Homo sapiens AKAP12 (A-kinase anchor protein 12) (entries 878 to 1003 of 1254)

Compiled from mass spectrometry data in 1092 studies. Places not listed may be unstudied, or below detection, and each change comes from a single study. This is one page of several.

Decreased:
- palbociclib alone (enlarged) vs palbociclib plus Torin1 for 6 days [human RPE1 cells arrested in G1 with palbociclib]: 2.2× (n=3)
- enlarged cells vs contact-inhibited cells, both in palbociclib for 6 days [human RPE1 cells arrested in G1 with palbociclib]: 1.5× (n=3)
- 10 µM TBBPS vs DMSO (8 days) [in vitro differentiated human SGBS adipocytes]: 1.6× (n=4)
- 10 µM TCBPS vs DMSO (8 days) [in vitro differentiated human SGBS adipocytes]: 1.5× (n=4)
- 2 days after wounding vs 1 day after wounding [full-thickness skin biopsies from leg wounds of healthy older adults]: 1.9× (n=14)
- 7 days after wounding vs 1 day after wounding [full-thickness skin biopsies from leg wounds of healthy older adults]: 2.4× (n=14)
- PRDX6 knockout vs wild type [human SNU475 hepatocarcinoma cells]: 2.4× (n=4)
- SW620 vs SW480 cells [human SW620 colorectal adenocarcinoma cells vs human SW480 colorectal adenocarcinoma cells]: 1.5× (n=3)
- 2% DMSO vs N2B27 medium without DMSO [human naive pluripotent stem cells differentiated in 2D culture toward trophectoderm]: 1.9×
- reconditioning with whole blood vs decellularized [tissue-engineered human veins]: 1.3× (n=15)

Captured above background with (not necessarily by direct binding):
- mycBirA*-Rab11a vs mycBirA* alone [streptavidin pull-downs from human A2780 ovarian cancer cells expressing mycBirA*]: 2.2× (n=4)
- wild-type KRAS PhastID pull-down vs no-bait control [PhastID proximity-labeling streptavidin pull-downs from human A549 cells]: 33× (n=3)
- KRAS G12C PhastID pull-down vs no-bait control [PhastID proximity-labeling streptavidin pull-downs from human A549 cells]: 58× (n=3)
- KRAS G12D PhastID pull-down vs no-bait control [PhastID proximity-labeling streptavidin pull-downs from human A549 cells]: 70× (n=3)
- KRAS G12V PhastID pull-down vs no-bait control [PhastID proximity-labeling streptavidin pull-downs from human A549 cells]: 20× (n=3)
- CD9-TurboID vs cytosolic TurboID, 30 min biotin [streptavidin pull-downs of biotinylated proteins from CD9-knockout human A549 lung epithelial cells]: 2.2× (n=3)
- CD9-TurboID vs cytosolic TurboID, 60 min biotin [streptavidin pull-downs of biotinylated proteins from CD9-knockout human A549 lung epithelial cells]: 2.8× (n=3)
- CD9-TurboID vs cytosolic TurboID, 240 min biotin [streptavidin pull-downs of biotinylated proteins from CD9-knockout human A549 lung epithelial cells]: 5.4× (n=3)
- COX4-Flag pull-down vs COA7 knockout control [anti-FLAG pull-downs from human cultured cells]: 2.3× (n=3)
- APEX-KCNK3 pull-down vs YFP or empty-vector control [streptavidin pull-downs of biotinylated proteins from human cells expressing APEX constructs]: quantified only in APEX-KCNK3 (n=3)
- biotin labeling vs no biotin, both after bafilomycin A1 pretreatment [streptavidin pull-downs from human cells expressing miniTurbo-OPTN-GFP]: 15× (n=4)
- AXL-BirA* with doxycycline and biotin vs biotin only [NeutrAvidin pull-downs from human H1299 cells carrying doxycycline-inducible AXL-BirA*-FLAG]: quantified only in AXL BioID (n=3)
- anti-Protrudin immunoprecipitation vs no-antibody control [immunoprecipitates from DSP-crosslinked human HCT116 cells]: 2.1× (n=3)
- Kir2.1 wild-type BioID vs transmembrane control BioID [BirA*-FLAG bait BioID streptavidin pull-downs from human Flp-In T-REx 293 cells]: 3× (n=3)
- AXL-BirA-HA pull-down vs BirA-HA alone, both not stimulated [BioID streptavidin pull-downs from human HEK293 cells]: 56× (n=3)
- AXL-BirA-HA pull-down vs BirA-HA alone, both stimulated with GAS6 [BioID streptavidin pull-downs from human HEK293 cells]: 68× (n=3)
- TurboID-TTC5 pull-down vs untagged cells, both DMSO [streptavidin pull-downs of biotinylated proteins from human Flp-In T-REx HEK293 cells]: 2.1× (n=2)
- SLC6A8 wild-type pull-down vs GFP alone [Strep-Tactin pull-downs from human HEK293 Jump-In cells expressing Strep-HA tagged bait]: quantified only in SLC6A8 WT (n=2)
- APEX-ABCC4 vs knockout cells without APEX construct, DMSO-treated [streptavidin pull-downs of APEX-ABCC4 proximity labeling in ABCC4-knockout HEK293 cells]: quantified only in ABCC4 DMSO (n=2)
- LYN-miniTurbo pull-down vs GFP-miniTurbo, both DMSO [streptavidin pull-downs of miniTurbo proximity labelling in human Flp-In T-REx 293 cells]: 3.7× (n=3)
- FLAG-TOM20 pull-down vs control pull-down [anti-FLAG pull-downs of mitochondria from human HEK293 Flp-In T-REx cells]: 2.9× (n=4)
- BirA*-LSD1 pull-down vs BirA*-NLS [streptavidin pull-downs from human HEK293T cells transiently expressing BirA* fusion proteins]: 3× (n=3)
- HDAC1-BirA* pull-down vs BirA*-NLS [streptavidin pull-downs from human HEK293T cells transiently expressing BirA* fusion proteins]: 3.1× (n=3)
- APEX2-SEC12 vs APEX2 alone, in parental cells [human 293T cells expressing APEX2 alone or APEX2-tagged ER exit site components]: quantified only in PAR SEC12 (n=4)
- APEX2-SEC13 vs APEX2 alone, in parental cells [human 293T cells expressing APEX2 alone or APEX2-tagged ER exit site components]: quantified only in PAR SEC13 (n=4)
- APEX2-SEC23B vs APEX2 alone, in parental cells [human 293T cells expressing APEX2 alone or APEX2-tagged ER exit site components]: quantified only in PAR SEC23B (n=4)
- APEX2-SEC24A vs APEX2 alone, in parental cells [human 293T cells expressing APEX2 alone or APEX2-tagged ER exit site components]: quantified only in PAR SEC24A (n=4); this study has 8 more such comparisons
- miniTurbo-CSNK1G1 (30 min biotin) vs miniTurbo-V5 alone (60 min biotin) [streptavidin pull-downs from human HEK293T cells]: quantified only in CK1γ1 bait (n=3)
- miniTurbo-CSNK1G2 (30 min biotin) vs miniTurbo-V5 alone (60 min biotin) [streptavidin pull-downs from human HEK293T cells]: quantified only in CK1γ2 bait (n=3)
- miniTurbo-CSNK1G3 (30 min biotin) vs miniTurbo-V5 alone (60 min biotin) [streptavidin pull-downs from human HEK293T cells]: quantified only in CK1γ3 bait (n=3)
- split TurboID tau repeat domain proximity labeling vs mock transfection [streptavidin pull-downs of biotinylated proteins from human HEK293T cells]: quantified only in split TurboID TauRD (n=6)
- SunTag-lamin A vs untagged lamin A [streptavidin pull-downs from paraformaldehyde-fixed human HEK293T cells expressing lamin A, labelled in trans with scFv-APEX2]: 2.1× (n=3)
- EPHA2-BirA*-FLAG BioID vs YFP-BirA*-FLAG control [streptavidin pull-downs from human HEK293 T-REx cells expressing BirA*-FLAG fusions, induced with tetracycline and treated with biotin]: 5.1× (n=3)
- AXL-BirA-HA pull-down vs BirA-HA alone, both not stimulated [BioID streptavidin pull-downs from human LN229 glioblastoma cells]: 14× (n=3)
- AXL-BirA-HA pull-down vs BirA-HA alone, both stimulated with GAS6 [BioID streptavidin pull-downs from human LN229 glioblastoma cells]: 8.8× (n=3)
- BirA*-KRasG12V pull-down vs BirA* alone, cells on plastic dishes [streptavidin pull-downs from a human pancreatic cell line (KP4, Suit-2 or h6c7) expressing BirA* constructs]: 81× (n=3)
- FRS2-APEX2 pull-down vs FRS2-mNeonGreen no-APEX control, in serum-free medium [streptavidin pull-downs of biotin-phenol-labeled proteins from human UW228 medulloblastoma cells expressing FRS2 fusions]: quantified only in APEX2 serum-free (n=3)

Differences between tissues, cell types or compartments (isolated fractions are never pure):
- primary adipocytes vs stromal vascular fraction [Homo sapiens]: 5.3× higher (n=7)
- anion exchange early peak vs protein extract [guanidine-HCl extracts of thoracic aortic aneurysm tissue from patients]: 12× higher (n=3)
- anion exchange late peak vs early peak [guanidine-HCl extracts of thoracic aortic aneurysm tissue from patients]: 15× lower (n=3)
- blood outgrowth endothelial cells vs umbilical vein endothelial cells, both untreated [Homo sapiens]: 2.9× higher (n=3)
- density fraction 7 (mitochondria-enriched EVs) vs fraction 4 (endo-lysosomal-enriched EVs) [extracellular vesicles isolated by density gradient from postmortem brain tissue of individuals with Alzheimer's disease]: 2× lower (n=8)
- density fraction 8 vs fraction 1 [extracellular vesicles isolated by density gradient from postmortem brain tissue of individuals with Alzheimer's disease]: 3.5× lower (n=5)
- isolated cerebral vessels vs bulk cortical tissue [cortical brain tissue of healthy adult humans]: 3.3× lower (n=4)
- nucleus vs cytoplasm in mock-infected cells [Homo sapiens cultured cells]: 18× lower (n=4)
- fibroblastic foci vs IPF alveoli [laser-capture microdissected formalin-fixed lung tissue from humans]: 27× higher (n=12)
- fibroblasts vs iPSCs [Homo sapiens]: 1.4× higher (n=3)
- foreskin fibroblasts vs H9 embryonic stem cells [Homo sapiens]: 1.4× lower (n=3)
- foreskin fibroblasts vs HS980 embryonic stem cells [Homo sapiens]: 1.5× lower (n=3)
- nuclear vs cytoplasmic fraction, mock-infected [Homo sapiens foreskin fibroblasts]: 6.6× lower (n=3)
- red HAVOC partition vs bulk section [FFPE IDH-wild-type glioblastoma tissue sections]: 2.7× lower (n=3)
- yellow vs red HAVOC partition [FFPE IDH-wild-type glioblastoma tissue sections]: 4.3× higher (n=3)
- HBMEC/ciB vs hCMEC/D3 plasma membrane [Homo sapiens plasma membrane]: 2.5× higher (n=3)
- immortalized HCMEC/D3 cells vs primary HBMVEC [Homo sapiens]: 2.7× lower (n=3)
- HCT116 vs HCT15 cells, both with BSA vehicle [Homo sapiens]: 36× higher (n=6)
- nuclear fraction vs cytoplasmic fraction [Homo sapiens HEK293F cells]: 3.6× lower (n=4)
- hepatic stellate cells vs hepatocytes [Homo sapiens]: quantified only in Stellate cells (n=3)
- HepG2 cells vs PH5CH hepatocytes [Homo sapiens]: 1.5× lower (n=3)
- HLE cells vs PH5CH hepatocytes [Homo sapiens]: 2.9× higher (n=3)
- HT-29 cells vs iPSCs [Homo sapiens]: 8.9× lower (n=3)
- HUVECs vs iPSCs [Homo sapiens]: 7.2× higher (n=3)
- neurites vs somata, wild-type ZNF804A [Homo sapiens iPSC-derived cortical neurons]: 1.9× higher (n=5)
- KURAMOCHI vs OVSAHO cells [Homo sapiens]: 22× higher (n=6)
- KURAMOCHI vs NIHOVCAR3 cells [Homo sapiens]: 2.8× higher (n=6)
- KURAMOCHI vs CAOV3 cells [Homo sapiens]: 17× higher (n=6)
- blood vessels vs alveoli [laser-microdissected formalin-fixed paraffin-embedded lung sections from people with idiopathic pulmonary fibrosis]: 4.7× higher (n=3)
- nucleus vs whole cell input [human neural stem cells]: 3.5× lower (n=4)
- nucleus vs cytosol [human neural stem cells]: 3.7× lower (n=4)
- hSYN1::dTomato+ neurons vs SOX2::EGFP+ progenitors at day 40 [Homo sapiens]: 2.4× lower (n=3)
- hSYN1::dTomato+ neurons vs SOX2::EGFP+ progenitors at day 60 [Homo sapiens]: 1.7× lower (n=3)
- hSYN1::dTomato+ neurons vs SOX2::EGFP+ progenitors at day 90 [Homo sapiens]: 2.6× lower (n=3)
- hSYN1::dTomato+ neurons vs SOX2::EGFP+ progenitors at day 120 [Homo sapiens]: 2.1× lower (n=3)
- stroma vs tumor epithelium [Homo sapiens]: 8.3× higher (n=15)
- RKO cells vs iPSCs [Homo sapiens]: 3.9× lower (n=3)
- type II vs type I fibers, before training [Homo sapiens skeletal muscle]: 2.2× higher (n=12)
- fibroblast-like synoviocytes vs mesenchymal stromal cells [Homo sapiens]: 4.6× higher (n=5)
- extracellular vesicles vs whole cell lysate [Homo sapiens trophectoderm stem cells]: 2.5× higher (n=6)
- whole adipose tissue vs stromal vascular fraction [Homo sapiens]: 6.1× higher (n=7)
- white matter vs cortex in control brain [laser-microdissected formalin-fixed post-mortem human brain tissue]: 1.9× higher (n=3)

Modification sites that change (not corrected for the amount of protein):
- K1087 acetylation (Q02952): MS-275 (3 µM, 24 h) vs untreated [human HAP1 cells]: 1.4× higher (n=3)
- K1345 acetylation (Q02952): catalytically inactive HDAC2 transgene vs wild type [human HAP1 cells]: 1.5× lower (n=3)
- K1482 acetylation (Q02952): catalytically inactive HDAC3 transgene vs wild type [human HAP1 cells]: 1.7× higher (n=3)
- K189 acetylation (Q02952): catalytically inactive HDAC3 transgene vs wild type [human HAP1 cells]: 1.8× higher (n=3)
- K517 acetylation (Q02952): catalytically inactive HDAC2 transgene vs wild type [human HAP1 cells]: 1.5× lower (n=3)
- S120 phosphorylation (Q02952): USP7 inhibitor (2 h) vs untreated [human retinal pigment epithelial cells]: 1.6× lower (n=3)
- S120 phosphorylation (Q02952): USP7 inhibitor (4 h) vs untreated [human retinal pigment epithelial cells]: 1.7× lower (n=2)
- S120 phosphorylation (Q02952): 8 days vs 0 min of differentiation [human pluripotent stem cells differentiating into cerebral organoids]: 2.9× higher (n=4)
- S1226 phosphorylation (Q02952): Salmonella infection for 2 h vs 30 min [human HCT116 cells]: 1.6× lower (n=3)
- S1226 phosphorylation (Q02952): hypoxia and glucose deprivation vs normoxia and glucose-replete [human T24 bladder cancer cells]: 3.4× higher (n=3)
- S1256 phosphorylation (Q02952): Salmonella infection (2 h) vs uninfected [human HCT116 cells]: 1.6× higher (n=3)
- S1256 phosphorylation (Q02952): okadaic acid vs untreated [human retinal pigment epithelial cells]: 1.8× higher (n=3)
- S1259 phosphorylation (Q02952): Salmonella infection (30 min) vs uninfected [human HCT116 cells]: 1.6× higher (n=3)
- S1259 phosphorylation (Q02952): Salmonella infection (2 h) vs uninfected [human HCT116 cells]: 1.5× higher (n=3)
- S1328 phosphorylation (Q02952): DYRK1A(WT)-SFB overexpression vs parental [human RPE-1 retinal pigment epithelial cells]: 1.5× higher (n=4)
- S1328 phosphorylation (Q02952): kinase-dead DYRK1A(K188R)-SFB vs wild-type DYRK1A-SFB overexpression [human RPE-1 retinal pigment epithelial cells]: 1.7× lower (n=4)
- S1328 phosphorylation (Q02952): differentiated adipocytes (solvent) vs preadipocytes [differentiated human SGBS adipocytes at day 12 vs human SGBS preadipocytes]: 2.9× higher (n=4)
- S1328 phosphorylation (Q02952): 8 days vs 0 min of differentiation [human pluripotent stem cells differentiating into cerebral organoids]: 1.5× lower (n=4)
- S1331 phosphorylation (Q02952): calcium ionophore-derived EVs (30 min) vs PBS [human HMEC-1 microvascular endothelial cells]: 1.5× higher (n=3)
- S1331 phosphorylation (Q02952): DYRK1B-SFB overexpression (doxycycline, 36 h) vs DYRK1B control line [human RPE1 epithelial cells]: 1.3× higher (n=2)
- S1331 phosphorylation (Q02952): differentiated adipocytes (solvent) vs preadipocytes [differentiated human SGBS adipocytes at day 12 vs human SGBS preadipocytes]: 2.9× higher (n=4)
- S1331 phosphorylation (Q02952): LB-100 (4 µM, 12 h) vs untreated [human SW-480 colorectal adenocarcinoma cells]: 3.2× higher (n=4)
- S1331 phosphorylation (Q02952): MRTX1257 (24 h) vs DMSO [human SW837 colorectal cancer cells]: 1.9× lower (n=4)
- S1391 phosphorylation (Q02952): USP7 inhibitor (4 h) vs untreated [human retinal pigment epithelial cells]: 1.3× lower (n=2)
- S1395 phosphorylation (Q02952): vincristine vs untreated [human BE(2)-C MYCN-amplified neuroblastoma cells]: 3.8× higher (n=3)
- S1395 phosphorylation (Q02952): 2 µM rosiglitazone vs solvent control [differentiated human SGBS adipocytes at day 12]: 2× lower (n=4)
- S1395 phosphorylation (Q02952): differentiated adipocytes (solvent) vs preadipocytes [differentiated human SGBS adipocytes at day 12 vs human SGBS preadipocytes]: 5.2× higher (n=4)
- S1483 phosphorylation (Q02952): vvDD-IL2 vaccinia virus infection vs mock [human PANC-1 pancreatic carcinoma cells]: 1.9× lower (n=4)
- S1483 phosphorylation (Q02952): DYRK1B-SFB overexpression (doxycycline, 36 h) vs DYRK1B control line [human RPE1 epithelial cells]: 1.7× higher (n=2)
- S1497 phosphorylation (Q02952): vvDD-IL2 vaccinia virus infection vs mock [human PANC-1 pancreatic carcinoma cells]: 1.3× higher (n=4)
- S1498 phosphorylation (Q02952): vvDD-IL2 vaccinia virus infection vs mock [human PANC-1 pancreatic carcinoma cells]: 1.3× higher (n=4)
- S1512 phosphorylation (Q02952): 10% serum (10 min) vs untreated [human cardiac myocytes (HCM) in culture]: 3.6× higher (n=4)
- S1512 phosphorylation (Q02952): brigatinib (2.5 µM, 1 h) vs untreated [human OVCAR-8 ovarian cancer cells]: 1.5× lower (n=3)
- S1512 phosphorylation (Q02952): brigatinib (2.5 µM, 24 h) vs untreated [human OVCAR-8 ovarian cancer cells]: 1.6× lower (n=3)
- S1587 phosphorylation (Q02952): mavacamten vs DMSO control [human cardiac organoids derived from pluripotent stem cells in culture]: 3.2× higher (n=4)
- S1587 phosphorylation (Q02952): nifedipine vs DMSO control [human cardiac organoids derived from pluripotent stem cells in culture]: 2.9× higher (n=4)
- S1587 phosphorylation (Q02952): brigatinib (2.5 µM, 1 h) vs untreated [human OVCAR-8 ovarian cancer cells]: 3.4× lower (n=3)